== Protein RUFY3 isoform 1 (RUFY3), Sus scrofa ==

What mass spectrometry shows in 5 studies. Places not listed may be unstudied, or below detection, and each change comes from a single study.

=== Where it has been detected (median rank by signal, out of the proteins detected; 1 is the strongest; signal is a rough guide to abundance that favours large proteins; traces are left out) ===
- caudate nucleus — no. 480 of 5100 (1 study)
- cerebral cortex — no. 480 of 4600 (1 study)
- pituitary gland — no. 1300 of 6400 (1 study)
- lung — no. 2800 of 4600 (1 study)
- liver — no. 3700 of 5600 (1 study)
- lung — no. 4300 of 6100 (1 study)